PA2911, Probable TonB-dependent receptor, Pseudomonas aeruginosa [Q9HZT6]

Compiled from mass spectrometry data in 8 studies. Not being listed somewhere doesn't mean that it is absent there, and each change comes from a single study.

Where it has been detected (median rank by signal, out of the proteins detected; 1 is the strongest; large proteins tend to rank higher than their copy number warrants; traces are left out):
• cultured cells (Pseudomonas aeruginosa with Pseudomonas phage WCHPA-P1)	#1900 of 3400 (1 study)
• cultured cells	#1900 of 3300 (5 studies, 1000 to 2700)
• cultured cells (Pseudomonas aeruginosa with Pseudomonas phage phiKZ)	#2000 of 3300 (1 study)

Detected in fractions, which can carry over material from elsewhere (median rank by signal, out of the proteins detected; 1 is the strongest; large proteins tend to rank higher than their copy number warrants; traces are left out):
• cultured cells, membranes	#74 of 430 (1 study)
• cultured cells, extracellular vesicles	#340 of 1200 (1 study)

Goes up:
• carbenicillin (4 h) vs untreated 4 h control — Pseudomonas aeruginosa clinical isolate LESB58 grown in cation-adjusted Mueller-Hinton broth — 4.3× (n=4)
• oxaborole-resistant mutant 10 vs wild type — Pseudomonas aeruginosa cultured in LB medium to early stationary phase — 1.8× (n=4)
• 10 µM D3 vs DMSO — Pseudomonas aeruginosa PAO1 cells — 1.5× (n=4)